Title: Proteome effects of restoring wild-type LSD1 in Lsd1 knockout mouse embryonic stem cells

Lsd1 knockout CCE mouse embryonic stem cells were transduced to re-express wild-type mouse LSD1 (KDM1A), a histone H3K4 demethylase and corepressor. These rescued cells were compared with the knockout cells they were derived from. Because both share one genetic background, differences should reflect the restored protein.

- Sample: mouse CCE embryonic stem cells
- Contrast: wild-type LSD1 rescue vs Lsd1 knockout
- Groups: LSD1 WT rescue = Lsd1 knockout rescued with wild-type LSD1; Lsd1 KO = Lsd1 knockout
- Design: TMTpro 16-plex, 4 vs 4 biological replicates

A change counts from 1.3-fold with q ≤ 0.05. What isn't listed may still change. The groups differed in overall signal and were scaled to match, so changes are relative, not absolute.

Of 5731 proteins compared, 89 were higher and 183 lower in “LSD1 WT rescue” than in “Lsd1 KO”.

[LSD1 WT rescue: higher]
Cotl1 (Coactosin-like protein): 2.5x, q=0.0002; Nek4 (Serine/threonine-protein kinase Nek4): 2.3x, q=0.0002; Tdp2 (Tyrosyl-DNA phosphodiesterase 2): 2.2x, q=0.02; Castor1 (Cytosolic arginine sensor for mTORC1 subunit 1): 2.1x, q=0.004; Mogs (Mannosyl-oligosaccharide glucosidase): 2x, q=0.0003; Ldha (L-lactate dehydrogenase A chain): 1.9x, q=0.0006; Ice2 (Little elongation complex subunit 2): 1.9x, q=0.05; Scd2 (Stearoyl-CoA desaturase 2): 1.9x, q=0.005; Upp1 (Uridine phosphorylase 1): 1.9x, q=0.0005; Ass1 (Argininosuccinate synthase): 1.9x, q=0.0003; Nfkb1 (Nuclear factor NF-kappa-B p105 subunit): 1.8x, q=9e-05; Hmces (Abasic site processing protein HMCES): 1.8x, q=0.0003; Apobec2 (C->U-editing enzyme APOBEC-2): 1.8x, q=0.0006; Rnf181 (E3 ubiquitin-protein ligase RNF181): 1.7x, q=0.001; Nos3 (Nitric oxide synthase 3): 1.7x, q=0.0003; Alms1 (Centrosome-associated protein ALMS1): 1.7x, q=0.005; Clip1 (CAP-Gly domain-containing linker protein 1): 1.6x, q=0.0005; Arvcf (Splicing regulator ARVCF): 1.6x, q=0.002; Tgm2 (Protein-glutamine gamma-glutamyltransferase 2): 1.6x, q=0.01; Gbx2 (Homeobox protein GBX-2): 1.6x, q=0.01; Mif (Macrophage migration inhibitory factor): 1.6x, q=0.0006; Dcaf12l2 (DDB1- and CUL4-associated factor 12-like protein 2): 1.6x, q=0.01; Tdh (L-threonine 3-dehydrogenase, mitochondrial): 1.6x, q=0.001; Ppp1r18 (Phostensin): 1.6x, q=0.02; Prex1 (Phosphatidylinositol 3,4,5-trisphosphate-dependent Rac exchanger 1 protein): 1.5x, q=0.03; Scnm1 (Sodium channel modifier 1): 1.5x, q=0.03; Ankrd10 (Ankyrin repeat domain-containing protein 10): 1.5x, q=0.02.
Afg2b (ATPase family gene 2 protein homolog B): 1.5x, q=0.04; Mtcl3 (Microtubule cross-linking factor 3): 1.5x, q=0.01; Gcfc2 (Intron Large complex component GCFC2): 1.5x, q=0.0009; Pgk1 (Phosphoglycerate kinase 1): 1.5x, q=0.002; Dynlrb1 (Dynein light chain roadblock-type 1): 1.5x, q=0.02; Itpka (Inositol-trisphosphate 3-kinase A): 1.5x, q=0.008; Khnyn (Protein KHNYN): 1.5x, q=0.004; Arid3a (AT-rich interactive domain-containing protein 3A): 1.5x, q=0.004; Mthfd2 (Bifunctional methylenetetrahydrofolate dehydrogenase/cyclohydrolase, mitochondrial): 1.5x, q=0.0002; Atp5f1e (ATP synthase F(1) complex subunit epsilon, mitochondrial): 1.5x, q=0.004; Atp5pf (ATP synthase peripheral stalk subunit F6, mitochondrial): 1.5x, q=0.003; Suclg2 (Succinate--CoA ligase [GDP-forming] subunit beta, mitochondrial): 1.5x, q=0.0002; Lgals1 (Galectin-1): 1.5x, q=0.001; Spr (Sepiapterin reductase): 1.5x, q=0.0002; Tppp3 (Tubulin polymerization-promoting protein family member 3): 1.5x, q=0.0004; Rps28 (Small ribosomal subunit protein eS28): 1.5x, q=0.02; Rcor2 (REST corepressor 2): 1.4x, q=0.0002; Ptpn6 (Tyrosine-protein phosphatase non-receptor type 6): 1.4x, q=0.0004; Slc2a1 (Solute carrier family 2, facilitated glucose transporter member 1): 1.4x, q=0.02; Dpysl4 (Dihydropyrimidinase-related protein 4): 1.4x, q=0.005; Ngly1 (Peptide-N(4)-(N-acetyl-beta-glucosaminyl)asparagine amidase): 1.4x, q=0.02; Igfbp2 (Insulin-like growth factor-binding protein 2): 1.4x, q=0.02; Lama1 (Laminin subunit alpha-1): 1.4x, q=0.003; Fbxo15 (F-box only protein 15): 1.4x, q=0.004; Ldhb (L-lactate dehydrogenase B chain): 1.4x, q=0.001; Ifrd1 (Interferon-related developmental regulator 1): 1.4x, q=0.005; Ubr7 (Putative E3 ubiquitin-protein ligase UBR7): 1.4x, q=0.0004.
Obsl1 (Obscurin-like protein 1): 1.4x, q=0.001; Cct6a (T-complex protein 1 subunit zeta): 1.4x, q=0.003; Kdm1a (Lysine-specific histone demethylase 1A): 1.4x, q=0.0009; Aprt (Adenine phosphoribosyltransferase): 1.4x, q=0.0003; Impdh1 (Inosine-5'-monophosphate dehydrogenase 1): 1.4x, q=0.009; Gmpr (GMP reductase 1): 1.4x, q=0.004; Plcb3 (1-phosphatidylinositol 4,5-bisphosphate phosphodiesterase beta-3): 1.4x, q=0.006; Fscn1 (Fascin): 1.4x, q=0.0003; Slc39a4 (Zinc transporter ZIP4): 1.4x, q=0.02; Zc3h12a (Endoribonuclease ZC3H12A): 1.4x, q=0.02; Sdhb (Succinate dehydrogenase [ubiquinone] iron-sulfur subunit, mitochondrial): 1.4x, q=0.0008; Uhrf1 (E3 ubiquitin-protein ligase UHRF1): 1.4x, q=0.02; Lrrc34 (Leucine-rich repeat-containing protein 34): 1.4x, q=0.006; Suclg1 (Succinate--CoA ligase [ADP/GDP-forming] subunit alpha, mitochondrial): 1.4x, q=0.0009; Dctn1 (Dynactin subunit 1): 1.4x, q=0.0004; Cacybp (Calcyclin-binding protein): 1.4x, q=0.002; Eef2k (Eukaryotic elongation factor 2 kinase): 1.3x, q=0.03; Cadm4 (Cell adhesion molecule 4): 1.3x, q=0.03; Cct5 (T-complex protein 1 subunit epsilon): 1.3x, q=0.002; Mat1a (S-adenosylmethionine synthase isoform type-1): 1.3x, q=0.02; Smyd5 (Protein-lysine N-trimethyltransferase SMYD5): 1.3x, q=0.001; Hk2 (Hexokinase-2): 1.3x, q=0.004; Ube2t (Ubiquitin-conjugating enzyme E2 T): 1.3x, q=0.004; Kif7 (Kinesin-like protein KIF7): 1.3x, q=0.008; Igsf3 (Immunoglobulin superfamily member 3): 1.3x, q=0.02; Cct3 (T-complex protein 1 subunit gamma): 1.3x, q=0.003; Rrp1 (Ribosomal RNA processing protein 1 homolog A): 1.3x, q=0.04.
Gnai2 (Guanine nucleotide-binding protein G(i) subunit alpha-2): 1.3x, q=0.01; Zfand2b (AN1-type zinc finger protein 2B): 1.3x, q=0.01; Eif4b (Eukaryotic translation initiation factor 4B): 1.3x, q=0.02; Nme7 (Nucleoside diphosphate kinase homolog 7): 1.3x, q=0.006; Niban2 (Protein Niban 2): 1.3x, q=0.001; Tk1 (Thymidine kinase, cytosolic): 1.3x, q=0.001; Cct7 (T-complex protein 1 subunit eta): 1.3x, q=0.001; Mvd (Diphosphomevalonate decarboxylase): 1.3x, q=0.02.

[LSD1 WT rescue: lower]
Grhl2 (Grainyhead-like protein 2 homolog): 3.9x, q=0.004; Ptgr1 (Prostaglandin reductase 1): 3.8x, q=7e-05; Arhgdib (Rho GDP-dissociation inhibitor 2): 3.5x, q=0.01; Grb10 (Growth factor receptor-bound protein 10): 3.4x, q=4e-06; Mypn (Myopalladin): 3.2x, q=0.0003; Smpdl3b (Acid sphingomyelinase-like phosphodiesterase 3b): 3.2x, q=9e-05; Calcoco2 (Calcium-binding and coiled-coil domain-containing protein 2): 2.9x, q=0.0003; L3hypdh (Trans-L-3-hydroxyproline dehydratase): 2.8x, q=0.0006; Rbm20 (RNA-binding protein 20): 2.6x, q=0.003; Idh1 (Isocitrate dehydrogenase [NADP] cytoplasmic): 2.5x, q=2e-05; Atp9a (Probable phospholipid-transporting ATPase IIA): 2.4x, q=0.0009; Fxyd6 (FXYD domain-containing ion transport regulator 6): 2.4x, q=0.0002; Anxa1 (Annexin A1): 2.3x, q=0.0006; P2rx3 (P2X purinoceptor 3): 2.2x, q=0.0002; Eps8 (Epidermal growth factor receptor kinase substrate 8): 2.2x, q=9e-05; Rhox5 (Homeobox protein Rhox5): 2.2x, q=0.0004; Anxa3 (Annexin A3): 2.1x, q=0.0006; Itgb5 (Integrin beta-5): 2.1x, q=0.0003; Myo1d (Unconventional myosin-Id): 2.1x, q=0.01; Fhl1 (Four and a half LIM domains protein 1): 2.1x, q=0.001; Fabp5 (Fatty acid-binding protein 5): 2.1x, q=0.0002; Mmrn2 (Multimerin-2): 2x, q=0.0002; Pi4k2b (Phosphatidylinositol 4-kinase type 2-beta): 2x, q=0.004.
Lire1 (LINE-1 retrotransposable element ORF1 protein): 1.9x, q=0.02; Epcam (Epithelial cell adhesion molecule): 1.9x, q=0.0006; S100a11 (Protein S100-A11): 1.9x, q=0.001; Sncg (Gamma-synuclein): 1.9x, q=0.003; Acyp2 (Acylphosphatase-2): 1.9x, q=0.0002; Bag3 (BAG family molecular chaperone regulator 3): 1.8x, q=0.003; Rasip1 (Ras-interacting protein 1): 1.8x, q=0.003; Smyd3 (Histone-lysine N-methyltransferase SMYD3): 1.8x, q=0.0002; Eng (Endoglin): 1.8x, q=0.002; Mme (Neprilysin): 1.7x, q=0.005; Lamc2 (Laminin subunit gamma-2): 1.7x, q=0.0003; Bst2 (Bone marrow stromal antigen 2): 1.7x, q=0.003; Nqo1 (NAD(P)H dehydrogenase [quinone] 1): 1.7x, q=0.0002; Dnajc6 (Auxilin): 1.7x, q=9e-05; Lama5 (Laminin subunit alpha-5): 1.7x, q=0.0002; Myo6 (Unconventional myosin-VI): 1.7x, q=0.02; B4galnt1 (Beta-1,4 N-acetylgalactosaminyltransferase 1): 1.7x, q=0.001; Tdrp (Testis development-related protein): 1.7x, q=0.0006; Robo1 (Roundabout homolog 1): 1.7x, q=0.0005; Plaur (Urokinase plasminogen activator surface receptor): 1.7x, q=0.03; Col1a1 (Collagen alpha-1(I) chain): 1.7x, q=0.01; Uchl1 (Ubiquitin carboxyl-terminal hydrolase isozyme L1): 1.7x, q=0.0002; Arhgap8 (Rho GTPase-activating protein 8): 1.6x, q=0.0003.
Myadm (Myeloid-associated differentiation marker): 1.6x, q=0.01; Igf2bp2 (Insulin-like growth factor 2 mRNA-binding protein 2): 1.6x, q=0.03; Gcna (Germ cell nuclear acidic protein): 1.6x, q=0.004; Gls2 (Glutaminase liver isoform, mitochondrial): 1.6x, q=0.003; Pecam1 (Platelet endothelial cell adhesion molecule): 1.6x, q=0.006; Tpm4 (Tropomyosin alpha-4 chain): 1.6x, q=0.0004; Homer1 (Homer protein homolog 1): 1.6x, q=0.02; Setdb2 (Histone-lysine N-methyltransferase SETDB2): 1.6x, q=0.04; Folr1 (Folate receptor alpha): 1.6x, q=0.007; Npl (N-acetylneuraminate lyase): 1.6x, q=0.002; Stmn3 (Stathmin-3): 1.6x, q=0.006; S100a6 (Protein S100-A6): 1.6x, q=0.01; Scrn1 (Secernin-1): 1.6x, q=0.004; Stk31 (Serine/threonine-protein kinase 31): 1.6x, q=0.007; Snta1 (Alpha-1-syntrophin): 1.6x, q=0.009; Pkd2 (Polycystin-2): 1.5x, q=0.002; Stmn2 (Stathmin-2): 1.5x, q=0.0006; Psap (Prosaposin): 1.5x, q=0.04; Acaa2 (3-ketoacyl-CoA thiolase, mitochondrial): 1.5x, q=9e-05; Znf148 (Zinc finger protein 148): 1.5x, q=0.03; Akr1b7 (Aldo-keto reductase family 1 member B7): 1.5x, q=0.001; Echdc2 (Enoyl-CoA hydratase domain-containing protein 2, mitochondrial): 1.5x, q=0.0003; Sgpp1 (Sphingosine-1-phosphate phosphatase 1): 1.5x, q=0.002.
Cep250 (Centrosome-associated protein CEP250): 1.5x, q=0.0006; Tagln3 (Transgelin-3): 1.5x, q=0.01; Znf185 (Zinc finger protein 185): 1.5x, q=0.0009; Obi1 (ORC ubiquitin ligase 1): 1.5x, q=0.01; Lmbrd1 (Lysosomal cobalamin transport escort protein LMBD1): 1.5x, q=0.008; Vwa5a (von Willebrand factor A domain-containing protein 5A): 1.5x, q=0.02; Gsto1 (Glutathione S-transferase omega-1): 1.5x, q=0.03; Tesc (Calcineurin B homologous protein 3): 1.5x, q=0.003; Ubxn8 (UBX domain-containing protein 8): 1.5x, q=0.01; Fry (Protein furry homolog): 1.5x, q=0.001; Nodal (Nodal): 1.5x, q=0.02; Idh2 (Isocitrate dehydrogenase [NADP], mitochondrial): 1.5x, q=0.001; Fam234b (Protein FAM234B): 1.5x, q=0.01; Pdlim1 (PDZ and LIM domain protein 1): 1.5x, q=0.0004; Akr1b8 (Aldose reductase-related protein 2): 1.5x, q=0.0009; Sh2b3 (SH2B adapter protein 3): 1.5x, q=0.003; Klhl13 (Kelch-like protein 13): 1.5x, q=0.001; Dctpp1 (dCTP pyrophosphatase 1): 1.5x, q=0.04; Slc27a2 (Long-chain fatty acid transport protein 2): 1.5x, q=0.01; Me1 (NADP-dependent malic enzyme): 1.5x, q=0.0001; Gusb (Beta-glucuronidase): 1.5x, q=0.01; Klhl9 (Kelch-like protein 9): 1.5x, q=0.002; Lrp2 (Low-density lipoprotein receptor-related protein 2): 1.5x, q=0.0005.
Vezt (Vezatin): 1.5x, q=0.004; Dhrs7 (Dehydrogenase/reductase SDR family member 7): 1.5x, q=0.002; Clta (Clathrin light chain A): 1.5x, q=0.02; H6pd (GDH/6PGL endoplasmic bifunctional protein): 1.5x, q=0.001; Hm13 (Signal peptide peptidase): 1.5x, q=0.003; Slc25a20 (Mitochondrial carnitine/acylcarnitine carrier protein): 1.5x, q=0.001; Stmn1 (Stathmin): 1.5x, q=0.001; Chka (Choline kinase alpha): 1.5x, q=0.003; Gsdmd (Gasdermin-D): 1.5x, q=0.002; Asah1 (Acid ceramidase): 1.5x, q=0.001; Slc38a4 (Sodium-coupled neutral amino acid transporter 4): 1.5x, q=0.002; Ggh (Gamma-glutamyl hydrolase): 1.5x, q=0.002; Ckb (Creatine kinase B-type): 1.5x, q=0.003; Ank2 (Ankyrin-2): 1.5x, q=0.0005; Ercc4 (DNA repair endonuclease XPF): 1.5x, q=0.0003; Nradd (Death domain-containing membrane protein NRADD): 1.4x, q=0.0004; Zc3hav1 (Zinc finger CCCH-type antiviral protein 1): 1.4x, q=0.004; Arl6ip5 (PRA1 family protein 3): 1.4x, q=0.05; Mbnl2 (Muscleblind-like protein 2): 1.4x, q=0.0003; Afap1 (Actin filament-associated protein 1): 1.4x, q=0.007; Rbm47 (RNA-binding protein 47): 1.4x, q=0.003; Shroom3 (Protein Shroom3): 1.4x, q=0.04; Abcg2 (Broad substrate specificity ATP-binding cassette transporter ABCG2): 1.4x, q=0.003.
Slc23a2 (Solute carrier family 23 member 2): 1.4x, q=0.02; Dclk2 (Serine/threonine-protein kinase DCLK2): 1.4x, q=0.008; Ano6 (Anoctamin-6): 1.4x, q=0.003; Septin10 (Septin-10): 1.4x, q=0.004; Itgav (Integrin alpha-V): 1.4x, q=0.001; Snx24 (Sorting nexin-24): 1.4x, q=0.04; Hebp1 (Heme-binding protein 1): 1.4x, q=0.002; Mical1 ([F-actin]-monooxygenase MICAL1): 1.4x, q=0.001; Tmlhe (Trimethyllysine dioxygenase, mitochondrial): 1.4x, q=0.006; Bpnt2 (Golgi-resident adenosine 3',5'-bisphosphate 3'-phosphatase): 1.4x, q=0.002; Atp6v1g1 (V-type proton ATPase subunit G 1): 1.4x, q=0.005; Arhgef6 (Rho guanine nucleotide exchange factor 6): 1.4x, q=0.0009; Bicd1 (Protein bicaudal D homolog 1): 1.4x, q=0.01; Casp8 (Caspase-8): 1.4x, q=0.003; Hsdl1 (Inactive hydroxysteroid dehydrogenase-like protein 1): 1.4x, q=0.01; Susd2 (Sushi domain-containing protein 2): 1.4x, q=0.0009; Crabp1 (Cellular retinoic acid-binding protein 1): 1.4x, q=0.005; Hmgn5 (High mobility group nucleosome-binding domain-containing protein 5): 1.4x, q=0.03; Xxylt1 (Xyloside xylosyltransferase 1): 1.4x, q=0.001; Gldc (Glycine dehydrogenase (decarboxylating), mitochondrial): 1.4x, q=0.001; Tmem38b (Trimeric intracellular cation channel type B): 1.4x, q=0.004; Tagln2 (Transgelin-2): 1.4x, q=0.008; Tnfrsf10b (Tumor necrosis factor receptor superfamily member 10B): 1.4x, q=0.006.
Pygb (Glycogen phosphorylase, brain form): 1.4x, q=0.001; Ccdc43 (Coiled-coil domain-containing protein 43): 1.4x, q=0.005; Mtmr12 (Myotubularin-related protein 12): 1.3x, q=0.001; Ptk2b (Protein-tyrosine kinase 2-beta): 1.3x, q=0.04; Diaph3 (Protein diaphanous homolog 3): 1.3x, q=0.01; Shroom2 (Protein Shroom2): 1.3x, q=0.008; Dcun1d3 (DCN1-like protein 3): 1.3x, q=0.01; Tpd52 (Tumor protein D52): 1.3x, q=0.03; Sipa1l3 (Signal-induced proliferation-associated 1-like protein 3): 1.3x, q=0.05; Cdc42bpg (Serine/threonine-protein kinase MRCK gamma): 1.3x, q=0.01; Ccpg1 (Cell cycle progression protein 1): 1.3x, q=0.02; Ercc1 (DNA excision repair protein ERCC-1): 1.3x, q=0.004; Cdh3 (Cadherin-3): 1.3x, q=0.002; Iqgap2 (Ras GTPase-activating-like protein IQGAP2): 1.3x, q=0.003; Wnk3 (Serine/threonine-protein kinase WNK3): 1.3x, q=0.0006; Osbpl9 (Oxysterol-binding protein-related protein 9): 1.3x, q=0.001; Parp9 (Protein mono-ADP-ribosyltransferase PARP9): 1.3x, q=0.002; Ppp1r21 (Protein phosphatase 1 regulatory subunit 21): 1.3x, q=0.05; Arid4a (AT-rich interactive domain-containing protein 4A): 1.3x, q=0.04; Gtf2a1 (Transcription initiation factor IIA subunit 1): 1.3x, q=0.002; Emb (Embigin): 1.3x, q=0.01; Gbe1 (1,4-alpha-glucan-branching enzyme): 1.3x, q=0.008; Anxa4 (Annexin A4): 1.3x, q=0.001.
Arih2 (E3 ubiquitin-protein ligase ARIH2): 1.3x, q=0.0004; Dr1 (Protein Dr1): 1.3x, q=0.04; Dpy19l4 (Probable C-mannosyltransferase DPY19L4): 1.3x, q=0.01; Ripk2 (Receptor-interacting serine/threonine-protein kinase 2): 1.3x, q=0.03; Msra (Mitochondrial peptide methionine sulfoxide reductase): 1.3x, q=0.03; Epb41l1 (Band 4.1-like protein 1): 1.3x, q=0.0004; Peg10 (Retrotransposon-derived protein PEG10): 1.3x, q=0.003; Sh3pxd2a (SH3 and PX domain-containing protein 2A): 1.3x, q=0.004; Anxa7 (Annexin A7): 1.3x, q=0.002; Iap (IgE-binding protein): 1.3x, q=0.01; Iqcj-Schip1 (IQCJ-SCHIP1 readthrough transcript protein): 1.3x, q=0.01; Fbxl20 (F-box/LRR-repeat protein 20): 1.3x, q=0.04; Wwc2 (Protein WWC2): 1.3x, q=0.003; Map7d2 (MAP7 domain-containing protein 2): 1.3x, q=0.03; Pkp2 (Plakophilin-2): 1.3x, q=0.01; L2hgdh (L-2-hydroxyglutarate dehydrogenase, mitochondrial): 1.3x, q=0.003; Plod2 (Procollagen-lysine,2-oxoglutarate 5-dioxygenase 2): 1.3x, q=0.03; B3glct (Beta-1,3-glucosyltransferase): 1.3x, q=0.003; Sh3d19 (SH3 domain-containing protein 19): 1.3x, q=0.004; Rpe (Ribulose-phosphate 3-epimerase): 1.3x, q=0.002; Hspa13 (Heat shock 70 kDa protein 13): 1.3x, q=0.04; Ppp3ca (Protein phosphatase 3 catalytic subunit alpha): 1.3x, q=0.02.

The changes largely mirror those caused by losing LSD1. Grhl2, Ptgr1, Grb10 and Mypn fall, while Cotl1, Nek4, Ass1 and Castor1 rise back towards wild-type levels.